Title: LOC100682509 (Protein disulfide-isomerase) in Triticum aestivum

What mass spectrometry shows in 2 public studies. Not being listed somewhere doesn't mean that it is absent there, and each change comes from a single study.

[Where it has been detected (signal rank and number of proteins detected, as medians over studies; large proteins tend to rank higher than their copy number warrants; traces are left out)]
- wheat flour; rank 520 of 1900 (1 study)
- root; rank 940 of 6100 (1 study)
- sourdough (microbial community with Triticum aestivum); rank 870 of 2500 (1 study)